Retinoic acid receptor RXR-alpha (RXRA) in Homo sapiens

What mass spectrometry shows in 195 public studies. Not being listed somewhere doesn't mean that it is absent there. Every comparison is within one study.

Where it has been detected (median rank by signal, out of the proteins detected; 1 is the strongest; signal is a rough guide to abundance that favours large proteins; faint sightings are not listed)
* intermediate monocytes; #1200 of 4100 (1 study)
* cultured adipocytes; #1700 of 6000 (1 study)
* A2780 cells; #2000 of 7300 (1 study)
* SK-BR-3 cells; #1900 of 5600 (1 study)
* BxPC-3 cells; #1700 of 3400 (2 studies)
* MDA-MB-231-LM2 cells; #2300 of 5600 (1 study)
* neutrophils; #2200 of 5000 (1 study)
* HaCaT cells; #3000 of 8400 (3 studies, 2400 to 3300)
* HL-60 cells; #2500 of 5900 (1 study)
* A-498 cells; #3000 of 7400 (1 study)
* iPSC-derived midbrain progenitor cells; #2900 of 6700 (1 study)
* epidermis; #1800 of 2600 (1 study)
* HT-29 cells; #3400 of 9100 (3 studies, 3300 to 4200)
* BT-474 cells; #3300 of 7700 (2 studies, 2300 to 4200)
* SUM159PT cells; #2900 of 6000 (2 studies, 1900 to 4000)
* MV4-11 cells; #3400 of 8100 (2 studies, 3300 to 3500)
* blood neutrophils; #2600 of 4500 (2 studies, 2500 to 2700)
* OV231 cells; #3300 of 7200 (1 study)
* THP-1 cells; #3000 of 6000 (5 studies, 1600 to 3900)
* lymphoma cell lines; #3800 of 9100 (1 study)
* iPSC-derived microglia; #3200 of 6500 (1 study)
* HaCaT cells (Homo sapiens with Human alphaherpesvirus 1); #3000 of 5800 (1 study)
* BeWo b30 cells; #2600 of 4000 (1 study)
* head and neck squamous cell carcinoma tumor; #3900 of 9200 (1 study)
* BT-20 cells; #3700 of 8100 (1 study)
* synovial membrane; #3500 of 7000 (1 study)
* VCaP cells; #3500 of 7100 (1 study)
* articular chondrocytes; #3600 of 7200 (1 study)
* skin; #3100 of 5300 (2 studies, 2600 to 3700)
* MCF10A cells; #3700 of 7300 (4 studies, 2100 to 5100)
* iPSC-derived cardioids; #2900 of 4600 (1 study)
* OVCAR-3 cells; #4000 of 8700 (2 studies, 3300 to 4700)
* HCCLM3 cells; #3300 of 5800 (1 study)
* skin organoid epidermis; #3600 of 7100 (1 study)
* cervical squamous cell carcinoma cells; #3500 of 6300 (1 study)
* T47D cells; #3400 of 6200 (2 studies, 2300 to 4600)
* midbrain organoids; #3500 of 6300 (1 study)
* MDA-MB-468 cells; #4000 of 8200 (2 studies, 2300 to 5700)
* hepatocytes; #3100 of 4800 (4 studies, 2400 to 3600)
* MCF7 and T47D cells; #3800 of 7400 (1 study)
* MCF7 cells; #3700 of 6900 (13 studies, middle half 2800 to 4000)
* U2OS cells; #3900 of 7500 (6 studies, 3100 to 4500)
* OV81.2 cells; #3800 of 7200 (1 study)
* RKO cells; #3900 of 7300 (1 study)
* liver; #3400 of 5400 (5 studies, 2600 to 4300)
* MDA-MB-231 cells; #3400 of 5600 (3 studies, 2300 to 5300)
* HEK293A cells; #3000 of 4400 (1 study)
* NT2-D1 cells; #3200 of 4800 (1 study)
* SNU-423 cells; #3800 of 6600 (1 study)
* AML cells; #3800 of 6600 (1 study)
* PSN1 cells; #4400 of 8900 (1 study)
* hESC-derived organoids; #4000 of 7200 (1 study)
* Hep3B2.1-7 cells; #3800 of 6600 (1 study)
* peripheral blood leukemia cells; #3500 of 5500 (1 study)
* metastatic pancreatic ductal adenocarcinoma tumor; #3900 of 7000 (1 study)
* DLD-1 cells; #4500 of 8900 (3 studies, 4200 to 6200)
* HepG2 cells; #4300 of 8200 (6 studies, 2300 to 5900)
* MIA PaCa-2 cells; #4000 of 7000 (1 study)
* bronchial epithelial cells; #3600 of 5500 (1 study)
* induced hepatocytes; #3700 of 5900 (1 study)
* LNCaP AI cells; #4000 of 6700 (1 study)
* skeletal muscle; #3500 of 5100 (1 study)
* mobilized peripheral blood CD34+ cells; #4500 of 8300 (1 study)
* RCC4 cells; #3900 of 6300 (1 study)
* esophagus; #3900 of 6000 (1 study)
* prostate cancer cells; #4900 of 9600 (1 study)
* Caco-2 cells; #4000 of 6300 (2 studies, 3600 to 4500)
* SaOS-2 cells; #4300 of 7000 (1 study)
* NCI-H1975 cells; #4600 of 7900 (1 study)
* peripheral blood AML blasts; #3800 of 5500 (1 study)
* T24 cells; #4500 of 7700 (2 studies, 3700 to 5300)
* organotypic epidermis; #4300 of 6700 (1 study)
* SKM-1 cells; #4100 of 6000 (1 study)
* A549 cells (Homo sapiens with Influenza A virus); #4900 of 8600 (1 study)
* RC-K8 cells; #4700 of 7800 (1 study)
* QBI-293 cells; #4400 of 7000 (1 study)
* HMy2.C1R cells; #4700 of 7700 (1 study)
* leukemic stem/progenitor cells; #4700 of 7800 (1 study)
* mesangial cells; #4400 of 6800 (1 study)
* NB4 cells; #4100 of 6000 (1 study)
* HEK293 cells; #5000 of 8700 (7 studies, 2500 to 7600)
* HT-1080 cells; #4900 of 8200 (1 study)
* GP2d cells; #4300 of 6200 (1 study)
* OCI-AML3 cells; #4200 of 6000 (1 study)
* Caco-2 cells (Homo sapiens with Severe acute respiratory syndrome coronavirus 2); #4600 of 7400 (1 study)
* IMR-90 cells; #4700 of 7500 (1 study)
* fibroblasts; #4800 of 7600 (1 study)
* SW620 cells; #4600 of 6800 (2 studies, 4200 to 4900)
* K029A cells; #4500 of 6600 (1 study)
* A549 cells; #5000 of 8200 (6 studies, 4200 to 5700)
* N/TERT-1 keratinocytes; #4600 of 6900 (1 study)
* LS1034 cells; #5000 of 7900 (1 study)
* Huh7 cells; #5000 of 8200 (5 studies, 4300 to 6600)
* Flp-In T-REx 293 cells; #5200 of 8300 (1 study)
* Merkel cell carcinoma xenograft tumor (Homo sapiens with Mus musculus); #5800 of 11000 (1 study)
* HCT116 cells; #4800 of 7200 (5 studies, 3800 to 6100)
* KM12 cells; #4600 of 6700 (1 study)
* lentoid bodies; #5300 of 8700 (1 study)
* U937 cells; #4900 of 7300 (1 study)
* PANC-1 cells; #5300 of 8600 (1 study)
* HEK293T cells; #5500 of 9000 (4 studies, 3900 to 5600)
* placenta barrier model; #4800 of 7000 (1 study)
* K562 cells; #4800 of 6900 (3 studies, 3200 to 4900)
* SNU-C5 cells (Homo sapiens with Escherichia coli); #5600 of 9100 (1 study)
* LNCaP cells; #5200 of 7800 (2 studies, 4500 to 5900)
* Calu-3 cells; #5000 of 7400 (1 study)
* iPSC-derived neuronal cells; #5200 of 7600 (1 study)
* induced pluripotent stem cells; #5200 of 7700 (4 studies, 4200 to 5300)
* cancer cell lines; #5100 of 7300 (1 study)
* SNU-C5 cells; #5300 of 8000 (1 study)
* HAP1 cells; #5400 of 7800 (2 studies, 4800 to 5900)
* foreskin fibroblasts; #6200 of 8800 (1 study)
* iPSC-derived macrophages; #6400 of 9100 (1 study)
* LS180 cells; #6900 of 11000 (1 study)
* 1321N1 cells; #7100 of 11000 (1 study)

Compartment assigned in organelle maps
* nucleus; NCI-H1568 cells, NCI-H2009 cells, HEK293 cells
* nucleosol; HCC827 cells, MCF7 cells

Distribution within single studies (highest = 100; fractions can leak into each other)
* urinary tract cancer cells 100, upper aerodigestive tract cancer cell lines 94, liver cancer cell lines 73, soft tissue cancer cell lines 71, down to ovary cancer cell lines 44
* MCF7 cells 100, HCC1187 cells 61, SK-BR-3 cells 59, HCC1569 cells 55, down to BT-549 cells 35
* KOPN-8 cells 100, ALL-PO cells 82, TALL-104 cells 80, MOLT-14 cells 69, down to COG-LL-319h cells 13
* HuH-1 cells 100, HepG2 cells 95, Hep3B cells 93, Huh7 cells 92, down to HLE cells 36
* MCF7 cells 100, NCI-H1975 cells 54, A431 cells 29, Jurkat cells 19, down to SK-MEL-2 cells 10

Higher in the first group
* osteogenic induction for 14 days vs growth medium (day 0), mock control cells [human ASC/TERT1 adipose-derived mesenchymal stem cells carrying an empty vector]: 1.6× (n=3)
* EBV infection (14 days) vs uninfected [primary B cells isolated from human peripheral blood and cultured]: 2.2× (n=3)
* EBV infection (28 days) vs uninfected [primary B cells isolated from human peripheral blood and cultured]: 3.2× (n=3)
* cortical organoids (IDMA medium) vs undifferentiated iPSCs [10-week cortical organoids differentiated from human induced pluripotent stem cells vs human induced pluripotent stem cells (UCLiOO017-A-1 line)]: quantified only in IDMA organoid (n=3)
* embryoid body differentiation vs undifferentiated stem cells [embryoid bodies differentiated from human HS980 embryonic stem cells vs human HS980 embryonic stem cells]: 1.4× (n=3)
* day 17 of differentiation vs day 0 [human induced pluripotent stem cells differentiated into keratinocytes in culture]: 1.5× (n=5)
* day 7 of differentiation vs day 0 iPSCs [human Ff-I01 iPSCs differentiated into hepatocyte-like cells in 2D culture]: 1.4× (n=3)
* day 9 of differentiation vs day 0 iPSCs [human Ff-I01 iPSCs differentiated into hepatocyte-like cells in 2D culture]: 1.6× (n=3)
* day 11 of differentiation vs day 0 iPSCs [human Ff-I01 iPSCs differentiated into hepatocyte-like cells in 2D culture]: 2.5× (n=3)
* day 13 of differentiation vs day 0 iPSCs [human Ff-I01 iPSCs differentiated into hepatocyte-like cells in 2D culture]: 2.2× (n=3); this study has 2 more such comparisons
* co-culture with neural progenitor cells vs spheroids alone [human MCF-7 breast cancer cells FACS-sorted from 3D spheroids]: 1.4× (n=4)
* triciribine (24 h) vs DMSO (24 h) [human P12-ICHIKAWA T-cell acute lymphoblastic leukemia cells]: 1.4× (n=4)
* STAU1 knockdown vs control [human RD embryonal rhabdomyosarcoma cells]: 1.6× (n=3)
* prostratin vs untreated [human U1 promonocytic cells latently infected with HIV-1]: 1.3× (n=3)

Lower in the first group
* 22Rv1 prostate cancer cells vs benign RWPE-1 cells, both in MEM [human 22Rv1 prostate cancer cells vs human RWPE-1 benign prostate epithelial cells]: 4.4× (n=3)
* influenza A virus infection (18 h) vs mock [human A549 cells]: 1.7× (n=3)
* adrenocortical tumour vs normal adrenal tissue [adrenal gland tissue from children]: 1.8× (n=32)
* SARS-CoV-2 infection vs mock, both vehicle-treated [primary normal human bronchial epithelial cells (NHBE) grown in culture]: 1.8× (n=6)
* toxic epidermal necrolysis vs healthy skin [pan-cytokeratin-positive keratinocytes laser-microdissected from FFPE skin biopsies of people]: 1.7× (n=5)
* 5 µM FRB44 vs untreated [patient-derived GNS166 glioma stem cells cultured as adherent neural stem cell cultures]: 2× (n=4)
* 5 µM FRB56 vs untreated [patient-derived GNS166 glioma stem cells cultured as adherent neural stem cell cultures]: 2.4× (n=4)
* YRDC knockdown vs control knockdown, both in high threonine medium [human GSC456 glioblastoma stem cells]: 1.4× (n=4)
* TGFB1 (10 ng/mL, 48 h) vs untreated [human HCCLM3 hepatocellular carcinoma cells]: 1.5× (n=3)
* BRG1 knockout after 8 months vs early time point [human HCT116 colorectal cancer cells]: 1.4× (n=2)
* auxin-induced UPF1 depletion (24 h) vs DMSO [human HCT116 cells with auxin-inducible degron-tagged UPF1]: 2× (n=4)
* 50 µM mitragynine (24 h) vs DMSO vehicle [human HT-29 colorectal adenocarcinoma cells]: 1.5× (n=5)
* Zika virus infection vs mock, in empty-vector control cells [human Huh7.5 hepatoma cells transduced with lentivirus]: 6.5× (n=4)
* dengue virus 2 infection vs mock, in empty-vector control cells [human Huh7.5 hepatoma cells transduced with lentivirus]: 4.7× (n=5)
* replicative senescent vs proliferative [NP-40-soluble fraction of human IMR90 lung fibroblasts]: 1.6× (n=4)
* replicative senescent vs proliferative [total lysate of human IMR90 lung fibroblasts]: 2.6× (n=4)
* Inflachromene (5 days) vs untreated [proliferative early-passage human IMR90 lung fibroblasts]: 1.8× (n=3)
* serum starvation (0.01% FBS, 1 day) vs complete medium [proliferative early-passage human IMR90 lung fibroblasts]: 1.7× (n=3)
* hydrogen peroxide (2 h, lysed 24 h later) vs untreated [proliferative early-passage human IMR90 lung fibroblasts]: 1.6× (n=3)
* Ngn2-induced neurons (18 days) vs hiPSCs [human hiPSC-derived Ngn2-induced neurons vs human hiPSCs]: 13× (n=2)
* day 7 of neuronal induction vs undifferentiated iPSCs [human iPSC-derived cells carrying doxycycline-inducible NGN2, cultured feeder-free]: 2.5× (n=3)
* day 14 of neuronal induction vs undifferentiated iPSCs [human iPSC-derived cells carrying doxycycline-inducible NGN2, cultured feeder-free]: 2.4× (n=3)
* lesional vs non-lesional skin of psoriasis patients [laser-microdissected inner epidermis (excluding stratum corneum) of human skin biopsies]: 1.6× (n=8)
* lesional psoriasis skin vs healthy control skin [laser-microdissected inner epidermis (excluding stratum corneum) of human skin biopsies]: 1.6× (n=8)
* day 60 vs day 5 of maturation, wild type [human iPSC-derived cardiomyocytes]: 7.1× (n=3)
* day 60 vs day 5 of maturation, cTnC D65A mutant [human iPSC-derived cardiomyocytes]: 6.8× (n=3)
* day 5 vs day 0 of doxycycline-induced NGN3 differentiation [human NGN3-inducible iPSC-derived neurons (NGN3m line) differentiated in culture]: quantified only in Day 0 (n=3)
* day 5 vs day 3 of doxycycline-induced NGN3 differentiation [human NGN3-inducible iPSC-derived neurons (NGN3m line) differentiated in culture]: quantified only in Day 3 (n=3)
* activation for 18 h vs unstimulated [human Jurkat T cells]: 1.7× (n=3)
* chronic BRAF-inhibitor resistant vs parental, both DMSO-treated [human K029A melanoma cells]: 1.7× (n=3)
* MALAT1 knockdown vs negative control [human LM3 hepatocellular carcinoma cells]: quantified only in control (n=3)
* LNCaP prostate cancer cells vs benign RWPE-1 cells, both in MEM [human LNCaP prostate cancer cells vs human RWPE-1 benign prostate epithelial cells]: 3.2× (n=3)
* compound T (48 h) vs DMSO [human LNCaP cells]: 5.2× (n=3)
* TGF-β1 (10 days) vs untreated [human MCF10A cells]: 1.5× (n=2)
* STARD7 shRNA knockdown vs control shRNA [human MCF7 breast cancer cells]: 1.7× (n=3)
* tamoxifen-resistant (TAMR) vs parental, both serum-starved and unstimulated [human MCF7 breast cancer cells]: 2× (n=3)
* tamoxifen-resistant (TAMR) cells with 4-hydroxytamoxifen vs parental cells in normal medium [human MCF7 breast cancer cells]: 1.8× (n=3)
* E14 (1 µM, 18 h) vs DMSO [human MM.1S multiple myeloma cells]: 1.5× (n=4)
* compound T (48 h) vs DMSO [human NCI-H660 cells]: 1.8× (n=3)
* doxycycline-induced CDS2 knockout vs DMSO vehicle [human OMM2.5 uveal melanoma cells expressing Cas9 with a doxycycline-inducible CDS2 sgRNA]: 1.6× (n=3)
* 5 uM brequinar (24 h) vs DMSO [human PaTu-8902 pancreatic cancer cells]: 1.4× (n=3)
* 500 nM brequinar (7 days) vs DMSO [human PaTu-8902 pancreatic cancer cells]: 1.6× (n=3)
* 5 uM brequinar (7 days) vs DMSO [human PaTu-8902 pancreatic cancer cells]: 3.7× (n=3)
* PC3 prostate cancer cells vs benign RWPE-1 cells, both in MEM [human PC3 prostate cancer cells vs human RWPE-1 benign prostate epithelial cells]: 4.7× (n=3)
* compound T (48 h) vs DMSO [human PC3 cells]: 2.5× (n=3)
* 10 µM TBBPA vs DMSO (8 days) [in vitro differentiated human SGBS adipocytes]: 3.2× (n=4)
* 10 µM TBBPS vs DMSO (8 days) [in vitro differentiated human SGBS adipocytes]: 1.6× (n=4)
* 10 µM TCBPA vs DMSO (8 days) [in vitro differentiated human SGBS adipocytes]: 1.8× (n=4)
* MVA infection (12 h) vs mock-infected (12 h) [PMA-differentiated human THP-1 macrophages]: 2.6× (n=2)
* MVA infection with cytosine arabinoside (12 h) vs mock-infected (12 h) [PMA-differentiated human THP-1 macrophages]: 2.5× (n=2)
* heat-inactivated MVA (12 h) vs mock-infected (12 h) [PMA-differentiated human THP-1 macrophages]: 2.1× (n=2)
* PMA-differentiated M0 macrophages vs undifferentiated THP-1 monocytes [PMA-differentiated human THP-1 macrophages vs human THP-1 cells]: 1.7× (n=3)

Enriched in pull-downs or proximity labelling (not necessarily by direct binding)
* IQGAP3 promoter region 2 DNA pull-down vs control pull-down [biotinylated DNA pull-downs from nuclear extracts of human glioblastoma stem cells]: quantified only in promoter region 2 (n=2)
* MAFG miniTurbo pull-down (DMSO) vs NLS-miniTurbo control [streptavidin pull-downs of biotinylated proteins from human HEK293T cells expressing miniTurbo fusions]: 24× (n=2)
* ERα pull-down vs IgG, both DMSO-treated [RIME pull-downs from human MCF-7 cells]: quantified only in ER DMSO (n=4)
* ERα pull-down vs IgG, both dTRIM24-treated [RIME pull-downs from human MCF-7 cells]: quantified only in ER dTRIM24 (n=4)
* anti-ER pull-down vs rabbit IgG, both DMSO-treated [RIME pull-downs from human MCF7 cells]: quantified only in ER DMSO (n=4)
* anti-ER pull-down vs rabbit IgG, both Nutlin-treated [RIME pull-downs from human MCF7 cells]: quantified only in ER Nutlin (n=4)
* SUMO2/3 pull-down vs IgG control pull-down, vehicle-treated [RIME chromatin pull-downs from human VCaP cells]: quantified only in SUMO DMSO vehicle (n=3)

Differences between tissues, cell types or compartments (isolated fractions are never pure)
* nucleus vs cytosol, resting cells [Homo sapiens CD4+ T cells]: 1.7× higher (n=3)
* HepG2 cells vs PH5CH hepatocytes [Homo sapiens]: 1.6× higher (n=3)
* HLE cells vs PH5CH hepatocytes [Homo sapiens]: 1.6× lower (n=3)
* liver sinusoidal endothelial cells vs hepatocytes [Homo sapiens]: 5.3× lower (n=3)

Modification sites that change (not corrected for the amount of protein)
* S21 phosphorylation (P19793): 10% serum (10 min) vs untreated [human BT-474 cells]: 2.4× higher (n=4)
* S21 phosphorylation (P19793): 10% serum (10 min) vs untreated [human cardiac myocytes (HCM) in culture]: 3.9× higher (n=4)
* S21 phosphorylation (P19793): 10% serum (10 min) vs untreated [human DLD-1 cells]: 2.7× higher (n=4)
* S21 phosphorylation (P19793): 10% serum (10 min) vs untreated [human HaCaT cells]: 1.9× higher (n=4)
* S21 phosphorylation (P19793): Salmonella infection (30 min) vs uninfected [human HCT116 cells]: 3.9× higher (n=3)
* S21 phosphorylation (P19793): Salmonella infection (2 h) vs uninfected [human HCT116 cells]: 2.7× higher (n=3)
* S21 phosphorylation (P19793): 10% serum (10 min) vs untreated [human MIA PaCa-2 cells]: 1.9× higher (n=4)
* S21 phosphorylation (P19793): 10% serum (10 min) vs untreated [human ML-1 cells]: 1.8× higher (n=4)
* S21 phosphorylation (P19793): thapsigargin (1 h) vs DMSO control [human U2OS cells]: 2.3× higher (n=4)
* S260 phosphorylation (P19793): 10% serum (10 min) vs untreated [human cardiac myocytes (HCM) in culture]: 1.7× lower (n=4)